# Xenopus tropicalis uba1, E1 ubiquitin-activating enzyme

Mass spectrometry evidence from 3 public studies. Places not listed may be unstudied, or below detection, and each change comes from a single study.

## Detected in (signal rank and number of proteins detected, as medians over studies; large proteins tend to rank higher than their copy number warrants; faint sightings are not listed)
  embryo; no. 35 of 1900 (1 study)
  toe tip; no. 120 of 2300 (1 study)
  toe tip with claw; no. 120 of 2100 (1 study)
  back skin; no. 170 of 2100 (1 study)

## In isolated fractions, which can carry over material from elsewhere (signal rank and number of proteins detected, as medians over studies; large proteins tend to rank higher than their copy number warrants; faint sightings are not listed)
  skin, stratum corneum; no. 52 of 1200 (1 study)